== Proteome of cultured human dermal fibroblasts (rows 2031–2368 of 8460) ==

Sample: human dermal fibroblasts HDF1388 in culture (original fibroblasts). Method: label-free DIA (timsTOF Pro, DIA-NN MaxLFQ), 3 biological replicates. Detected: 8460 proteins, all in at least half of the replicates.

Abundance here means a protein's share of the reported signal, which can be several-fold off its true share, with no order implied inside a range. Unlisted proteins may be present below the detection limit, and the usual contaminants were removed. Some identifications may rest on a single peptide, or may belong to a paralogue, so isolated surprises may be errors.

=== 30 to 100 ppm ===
* AARSD1 Alanyl-tRNA editing protein Aarsd1
* AASDHPPT L-aminoadipate-semialdehyde dehydrogenase-phosphopantetheinyl transferase
* ABHD10 Palmitoyl-protein thioesterase ABHD10, mitochondrial
* ACSL1 Long-chain-fatty-acid--CoA ligase 1
* ADAR Double-stranded RNA-specific adenosine deaminase
* ADGRE5 Adhesion G protein-coupled receptor E5
* AGK Acylglycerol kinase, mitochondrial
* AGO2 Protein argonaute-2
* AGPS Alkyldihydroxyacetonephosphate synthase, peroxisomal
* AKR1E2 1,5-anhydro-D-fructose reductase
* AKT1S1 Proline-rich AKT1 substrate 1
* ALCAM CD166 antigen
* ALG11 GDP-Man:Man(3)GlcNAc(2)-PP-Dol alpha-1,2-mannosyltransferase
* APIP Methylthioribulose-1-phosphate dehydratase
* ARHGEF2 Rho guanine nucleotide exchange factor 2
* ARHGEF7 Rho guanine nucleotide exchange factor 7
* ARSF Arylsulfatase F
* ASMTL Probable bifunctional dTTP/UTP pyrophosphatase/methyltransferase protein
* ATP2B4 Plasma membrane calcium-transporting ATPase 4
* ATXN10 Ataxin-10
* BABAM1 BRISC and BRCA1-A complex member 1
* BABAM2 BRISC and BRCA1-A complex member 2
* BNIP1 Vesicle transport protein SEC20
* BORCS5 BLOC-1-related complex subunit 5
* BPGM Bisphosphoglycerate mutase
* BRI3 Membrane protein BRI3
* C12orf57 Protein C10
* C1orf198 Uncharacterized protein C1orf198
* CAPS Calcyphosin
* CARD14 Caspase recruitment domain-containing protein 14
* CARM1 Histone-arginine methyltransferase CARM1
* CAVIN2 Caveolae-associated protein 2
* CCAR1 Cell division cycle and apoptosis regulator protein 1
* CCDC154 Coiled-coil domain-containing protein 154
* CCND1 G1/S-specific cyclin-D1
* CCS Copper chaperone for superoxide dismutase
* CD2AP CD2-associated protein
* CDC42BPB Serine/threonine-protein kinase MRCK beta
* CDC5L Cell division cycle 5-like protein
* CDH11 Cadherin-11
* CDH2 Cadherin-2
* CES1 Liver carboxylesterase 1
* CHCHD2 Coiled-coil-helix-coiled-coil-helix domain-containing protein 2
* CHP1 Calcineurin B homologous protein 1
* CHST13 Carbohydrate sulfotransferase 13
* CIAO2B Cytosolic iron-sulfur assembly component 2B
* CLCC1 Chloride channel CLIC-like protein 1
* CLINT1 Clathrin interactor 1
* CLPX ATP-dependent clpX-like chaperone, mitochondrial
* CNTN1 Contactin-1
* COL5A2 Collagen alpha-2(V) chain
* COPG2 Coatomer subunit gamma-2
* COPS5 COP9 signalosome complex subunit 5
* COPS7A COP9 signalosome complex subunit 7a
* CPSF1 Cleavage and polyadenylation specificity factor subunit 1
* CPT1A Carnitine O-palmitoyltransferase 1, liver isoform
* CRIP2 Cysteine-rich protein 2
* CUL4A Cullin-4A
* CYP1B1 Cytochrome P450 1B1
* DBNL Drebrin-like protein
* DBT Lipoamide acyltransferase component of branched-chain alpha-keto acid dehydrogenase complex, mitochondrial
* DCPS m7GpppX diphosphatase
* DCXR L-xylulose reductase
* DDX27 Probable ATP-dependent RNA helicase DDX27
* DDX39A ATP-dependent RNA helicase DDX39A
* DECR2 Peroxisomal 2,4-dienoyl-CoA reductase [(3E)-enoyl-CoA-producing]
* DHCR7 7-dehydrocholesterol reductase
* DIS3 Exosome complex exonuclease RRP44
* DKC1 H/ACA ribonucleoprotein complex subunit DKC1
* DNAH6 Dynein axonemal heavy chain 6
* DNAJC3 DnaJ homolog subfamily C member 3
* DNAJC8 DnaJ homolog subfamily C member 8
* DNM1 Dynamin-1
* DPY19L1 Protein C-mannosyl-transferase DPY19L1
* EBNA1BP2 Probable rRNA-processing protein EBP2
* ECHDC1 Ethylmalonyl-CoA decarboxylase
* EHBP1 EH domain-binding protein 1
* EIF2B3 Translation initiation factor eIF2B subunit gamma
* EIF2B5 Translation initiation factor eIF2B subunit epsilon
* EMC2 ER membrane protein complex subunit 2
* EMG1 Ribosomal RNA small subunit methyltransferase NEP1
* EML1 Echinoderm microtubule-associated protein-like 1
* EML2 Echinoderm microtubule-associated protein-like 2
* EOGT EGF domain-specific O-linked N-acetylglucosamine transferase
* ERAP2 Endoplasmic reticulum aminopeptidase 2
* ESCO1 N-acetyltransferase ESCO1
* EVPLL Envoplakin-like protein
* EXOC1 Exocyst complex component 1
* EXOC5 Exocyst complex component 5
* EXOC8 Exocyst complex component 8
* F8A1 40-kDa huntingtin-associated protein
* FAM180A Protein FAM180A
* FAM98B Protein FAM98B
* FBN2 Fibrillin-2
* FBXW2 F-box/WD repeat-containing protein 2
* FCGRT IgG receptor FcRn large subunit p51
* FECH Ferrochelatase, mitochondrial
* FHIP2A FHF complex subunit HOOK interacting protein 2A
* FHOD1 FH1/FH2 domain-containing protein 1
* FKBP14 Peptidyl-prolyl cis-trans isomerase FKBP14
* FNDC3B Fibronectin type III domain-containing protein 3B
* FXR1 RNA-binding protein FXR1
* GALNT5 Polypeptide N-acetylgalactosaminyltransferase 5
* GBF1 Golgi-specific brefeldin A-resistance guanine nucleotide exchange factor 1
* GBP1 Guanylate-binding protein 1
* GBP2 Guanylate-binding protein 2
* GGACT Gamma-glutamylaminecyclotransferase
* GIGYF2 GRB10-interacting GYF protein 2
* GLUL Glutamine synthetase
* GNL3 Guanine nucleotide-binding protein-like 3
* GNPDA2 Glucosamine-6-phosphate deaminase 2
* GOLGA3 Golgin subfamily A member 3
* GOLPH3 Golgi phosphoprotein 3
* GOSR2 Golgi SNAP receptor complex member 2
* GPX1 Glutathione peroxidase 1
* GPX7 Glutathione peroxidase 7
* GREM2 Gremlin-2
* HCCS Holocytochrome c-type synthase
* HCFC1 Host cell factor 1
* HDDC3 Guanosine-3',5'-bis(diphosphate) 3'-pyrophosphohydrolase MESH1
* HK2 Hexokinase-2
* HLA-E HLA class I histocompatibility antigen, alpha chain E
* HMCN1 Hemicentin-1
* HMGCL Hydroxymethylglutaryl-CoA lyase, mitochondrial
* HOOK3 Protein Hook homolog 3
* HRAS GTPase HRas
* HSF1 Heat shock factor protein 1
* HSPA2 Heat shock-related 70 kDa protein 2
* HSPA4L Heat shock 70 kDa protein 4L
* IFT27 Intraflagellar transport protein 27 homolog
* IGBP1 Immunoglobulin-binding protein 1
* IGFBP5 Insulin-like growth factor-binding protein 5
* IPO8 Importin-8
* ITGA4 Integrin alpha-4
* KCTD12 BTB/POZ domain-containing protein KCTD12
* KDSR 3-ketodihydrosphingosine reductase
* KIF13B Kinesin-like protein KIF13B
* KIFBP KIF-binding protein
* KPNA1 Importin subunit alpha-5
* LGMN Legumain
* LPAR1 Lysophosphatidic acid receptor 1
* LRRIQ1 Leucine-rich repeat- and IQ domain-containing protein 1
* LUM Lumican
* MAGOHB Protein mago nashi homolog 2
* MAP1S Microtubule-associated protein 1S
* MCCC2 Methylcrotonoyl-CoA carboxylase beta chain, mitochondrial
* MCM2 DNA replication licensing factor MCM2
* MCM5 DNA replication licensing factor MCM5
* MCRIP1 Mapk-regulated corepressor-interacting protein 1
* METTL13 eEF1A lysine and N-terminal methyltransferase
* MFAP5 Microfibrillar-associated protein 5
* MGAT1 Alpha-1,3-mannosyl-glycoprotein 2-beta-N-acetylglucosaminyltransferase
* MIA3 Transport and Golgi organization protein 1 homolog
* MICAL2 [F-actin]-monooxygenase MICAL2
* MIEN1 Migration and invasion enhancer 1
* MINDY3 Ubiquitin carboxyl-terminal hydrolase MINDY-3
* MINPP1 Multiple inositol polyphosphate phosphatase 1
* MOCS2 Molybdopterin synthase sulfur carrier subunit
* MPI Mannose-6-phosphate isomerase
* MRE11 Double-strand break repair protein MRE11
* MRPL19 Large ribosomal subunit protein bL19m
* MRPS22 Small ribosomal subunit protein mS22
* MRPS23 Small ribosomal subunit protein mS23
* MSI1 RNA-binding protein Musashi homolog 1
* MTA2 Metastasis-associated protein MTA2
* MTCH1 Mitochondrial carrier homolog 1
* MYBBP1A Myb-binding protein 1A
* NAA25 N-alpha-acetyltransferase 25, NatB auxiliary subunit
* NARF Nuclear prelamin A recognition factor
* NAXE NAD(P)H-hydrate epimerase
* NDUFA12 NADH dehydrogenase [ubiquinone] 1 alpha subcomplex subunit 12
* NDUFA8 NADH dehydrogenase [ubiquinone] 1 alpha subcomplex subunit 8
* NDUFB3 NADH dehydrogenase [ubiquinone] 1 beta subcomplex subunit 3
* NDUFB5 NADH dehydrogenase [ubiquinone] 1 beta subcomplex subunit 5, mitochondrial
* NDUFS5 NADH dehydrogenase [ubiquinone] iron-sulfur protein 5
* NHERF1 Na(+)/H(+) exchange regulatory cofactor NHE-RF1
* NHLRC2 NHL repeat-containing protein 2
* NHP2 H/ACA ribonucleoprotein complex subunit 2
* NIPSNAP1 Protein NipSnap homolog 1
* NPR2 Atrial natriuretic peptide receptor 2
* NR3C1 Glucocorticoid receptor
* NRM Nurim
* NT5C 5'(3')-deoxyribonucleotidase, cytosolic type
* NTMT1 N-terminal Xaa-Pro-Lys N-methyltransferase 1
* NUDT16 U8 snoRNA-decapping enzyme
* NUP107 Nuclear pore complex protein Nup107
* NUP133 Nuclear pore complex protein Nup133
* NUP153 Nuclear pore complex protein Nup153
* NUP160 Nuclear pore complex protein Nup160
* NUP214 Nuclear pore complex protein Nup214
* NUP37 Nucleoporin Nup37
* ODAD3 Outer dynein arm-docking complex subunit 3
* OSBPL3 Oxysterol-binding protein-related protein 3
* OSBPL9 Oxysterol-binding protein-related protein 9
* PANX1 Pannexin-1
* PAWR PRKC apoptosis WT1 regulator protein
* PAXX Protein PAXX
* PBXIP1 Pre-B-cell leukemia transcription factor-interacting protein 1
* PCBD1 Pterin-4-alpha-carbinolamine dehydratase
* PDCL3 Phosducin-like protein 3
* PDE6D Retinal rod rhodopsin-sensitive cGMP 3',5'-cyclic phosphodiesterase subunit delta
* PEAK1 Inactive tyrosine-protein kinase PEAK1
* PFDN5 Prefoldin subunit 5
* PGP Glycerol-3-phosphate phosphatase
* PHLDB1 Pleckstrin homology-like domain family B member 1
* PI4K2A Phosphatidylinositol 4-kinase type 2-alpha
* PI4KA Phosphatidylinositol 4-kinase alpha
* PIGK GPI-anchor transamidase
* PIP4P1 Type 1 phosphatidylinositol 4,5-bisphosphate 4-phosphatase
* PKIG cAMP-dependent protein kinase inhibitor gamma
* PKN2 Serine/threonine-protein kinase N2
* PLCB3 1-phosphatidylinositol 4,5-bisphosphate phosphodiesterase beta-3
* PML Protein PML
* PMM1 Phosphomannomutase 1
* POLR2B DNA-directed RNA polymerase II subunit RPB2
* PPCS Phosphopantothenate--cysteine ligase
* PPIF Peptidyl-prolyl cis-trans isomerase F, mitochondrial
* PPM1F Protein phosphatase 1F
* PPP2CB Serine/threonine-protein phosphatase 2A catalytic subunit beta isoform
* PPP2R5D Serine/threonine-protein phosphatase 2A 56 kDa regulatory subunit delta isoform
* PRKAG1 5'-AMP-activated protein kinase subunit gamma-1
* PRKRA Interferon-inducible double-stranded RNA-dependent protein kinase activator A
* PRSS23 Serine protease 23
* PSMB9 Proteasome subunit beta type-9
* PTPN23 Tyrosine-protein phosphatase non-receptor type 23
* PTPRA Receptor-type tyrosine-protein phosphatase alpha
* PTRH2 Peptidyl-tRNA hydrolase 2, mitochondrial
* PXK PX domain-containing protein kinase-like protein
* PYCARD Apoptosis-associated speck-like protein containing a CARD
* PYCR1 Pyrroline-5-carboxylate reductase 1, mitochondrial
* QNG1 Queuosine 5'-phosphate N-glycosylase/hydrolase
* RAB19 Ras-related protein Rab-19
* RAB8B Ras-related protein Rab-8B
* RABL3 Rab-like protein 3
* RANBP2 E3 SUMO-protein ligase RanBP2
* RBFOX2 RNA binding protein fox-1 homolog 2
* RECQL ATP-dependent DNA helicase Q1
* RER1 Protein RER1
* RETSAT All-trans-retinol 13,14-reductase
* REXO2 Oligoribonuclease, mitochondrial
* RHEB GTP-binding protein Rheb
* RIDA 2-iminobutanoate/2-iminopropanoate deaminase
* RNF213 E3 ubiquitin-protein ligase RNF213
* RNMT mRNA cap guanine-N(7) methyltransferase
* RPA1 Replication protein A 70 kDa DNA-binding subunit
* RPA2 Replication protein A 32 kDa subunit
* RPA3 Replication protein A 14 kDa subunit
* RPE Ribulose-phosphate 3-epimerase
* RRM1 Ribonucleoside-diphosphate reductase large subunit
* RRS1 Ribosome biogenesis regulatory protein homolog
* RUFY2 RUN and FYVE domain-containing protein 2
* SAE1 SUMO-activating enzyme subunit 1
* SAFB Scaffold attachment factor B1
* SCAMP1 Secretory carrier-associated membrane protein 1
* SCAMP2 Secretory carrier-associated membrane protein 2
* SCFD2 Sec1 family domain-containing protein 2
* SCO1 Protein SCO1 homolog, mitochondrial
* SDF4 45 kDa calcium-binding protein
* SEC16A Protein transport protein Sec16A
* SEL1L Protein sel-1 homolog 1
* SELENOM Selenoprotein M
* SEMA7A Semaphorin-7A
* SEPHS1 Selenide, water dikinase 1
* SEPTIN11 Septin-11
* SEPTIN8 Septin-8
* SF3A1 Splicing factor 3A subunit 1
* SF3B6 Splicing factor 3B subunit 6
* SHARPIN Sharpin
* SHFL Shiftless antiviral inhibitor of ribosomal frameshifting protein
* SLC12A3 Solute carrier family 12 member 3
* SLC25A20 Mitochondrial carnitine/acylcarnitine carrier protein
* SLC25A4 ADP/ATP translocase 1
* SMDT1 Essential MCU regulator, mitochondrial
* SNAP29 Synaptosomal-associated protein 29
* SNRPA U1 small nuclear ribonucleoprotein A
* SNX17 Sorting nexin-17
* SNX27 Sorting nexin-27
* SNX4 Sorting nexin-4
* SPR Sepiapterin reductase
* SRA1 Steroid receptor RNA activator 1
* SRC Proto-oncogene tyrosine-protein kinase Src
* SRGAP1 SLIT-ROBO Rho GTPase-activating protein 1
* STIP1 Stress-induced-phosphoprotein 1
* STK39 STE20/SPS1-related proline-alanine-rich protein kinase
* STRIP1 Striatin-interacting protein 1
* STRN3 Striatin-3
* STXBP1 Syntaxin-binding protein 1
* SUCLA2 Succinate--CoA ligase [ADP-forming] subunit beta, mitochondrial
* SUMO2 Small ubiquitin-related modifier 2
* TARS3 Threonine--tRNA ligase 2, cytoplasmic
* TBC1D15 TBC1 domain family member 15
* TBC1D4 TBC1 domain family member 4
* TBL2 Transducin beta-like protein 2
* TCERG1 Transcription elongation regulator 1
* TEX264 Testis-expressed protein 264
* TIMM9 Mitochondrial import inner membrane translocase subunit Tim9
* TIMP3 Metalloproteinase inhibitor 3
* TMCO1 Calcium load-activated calcium channel
* TMEM126A Transmembrane protein 126A
* TMEM97 Sigma intracellular receptor 2
* TMTC3 Protein O-mannosyl-transferase TMTC3
* TMX2 Thioredoxin-related transmembrane protein 2
* TMX4 Thioredoxin-related transmembrane protein 4
* TNS3 Tensin-3
* TOMM40 Mitochondrial import receptor subunit TOM40 homolog
* TOP1 DNA topoisomerase 1
* TOR1AIP2 Torsin-1A-interacting protein 2
* TRAPPC1 Trafficking protein particle complex subunit 1
* TRAPPC11 Trafficking protein particle complex subunit 11
* TRIM22 E3 ubiquitin-protein ligase TRIM22
* TRIO Triple functional domain protein
* TTC39C Tetratricopeptide repeat protein 39C
* TTLL12 Tubulin--tyrosine ligase-like protein 12
* TXNRD2 Thioredoxin reductase 2, mitochondrial
* UACA Uveal autoantigen with coiled-coil domains and ankyrin repeats
* UAP1L1 UDP-N-acetylhexosamine pyrophosphorylase-like protein 1
* UBA7 Ubiquitin-like modifier-activating enzyme 7
* UBAP1 Ubiquitin-associated protein 1
* UBE2G1 Ubiquitin-conjugating enzyme E2 G1
* UBE2R2 Ubiquitin-conjugating enzyme E2 R2
* UBE2V2 Ubiquitin-conjugating enzyme E2 variant 2
* UBE2Z Ubiquitin-conjugating enzyme E2 Z
* UCHL5 Ubiquitin carboxyl-terminal hydrolase isozyme L5
* UQCRB Cytochrome b-c1 complex subunit 7
* USP47 Ubiquitin carboxyl-terminal hydrolase 47
* USP7 Ubiquitin carboxyl-terminal hydrolase 7
* VPS11 Vacuolar protein sorting-associated protein 11 homolog
* VPS13C Intermembrane lipid transfer protein VPS13C
* VPS53 Vacuolar protein sorting-associated protein 53 homolog
* VTI1B Vesicle transport through interaction with t-SNAREs homolog 1B
* WDFY1 WD repeat and FYVE domain-containing protein 1
* WDR11 WD repeat-containing protein 11
* WDR26 WD repeat-containing protein 26
* WDR82 WD repeat-containing protein 82
* YES1 Tyrosine-protein kinase Yes
* ZC3H15 Zinc finger CCCH domain-containing protein 15
* ZHX1 Zinc fingers and homeoboxes protein 1
* ZNF547 Zinc finger protein 547